# Sus scrofa TRMT112 (Multifunctional methyltransferase subunit TRM112-like protein)

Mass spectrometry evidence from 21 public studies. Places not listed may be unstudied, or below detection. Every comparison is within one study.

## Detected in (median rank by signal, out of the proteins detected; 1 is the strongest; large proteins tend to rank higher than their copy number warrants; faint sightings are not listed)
- peripheral blood mononuclear cells — #8 of 2800 (1 study)
- pancreatic ductal organoids — #840 of 8300 (1 study)
- pancreas — #880 of 6500 (2 studies, 730 to 1000)
- right ventricle — #1300 of 5000 (1 study)
- lung — #1300 of 4200 (2 studies)
- IPEC-J2 cells — #1000 of 2000 (1 study)
- right atrium — #1700 of 5200 (1 study)
- lung — #1200 of 2800 (2 studies, 410 to 2000)
- left atrium — #1700 of 5200 (1 study)
- left ventricle — #1700 of 5000 (1 study)
- liver — #1900 of 5600 (1 study)
- heart left ventricle — #1600 of 3500 (1 study)
- granulosa cells — #1700 of 3700 (2 studies)
- proximal colon — #1700 of 3500 (1 study)
- IPEC-J2 cells (Sus scrofa with Salmonella enterica) — #1300 of 2100 (1 study)
- skeletal muscle — #1600 of 3000 (1 study)
- longissimus dorsi muscle — #2300 of 5100 (1 study)
- anterior pituitary cells — #2600 of 6400 (1 study)
- endometrium — #2500 of 5100 (1 study)
- lung lower lobe — #2100 of 3200 (1 study)
- cerebral cortex — #3200 of 4600 (1 study)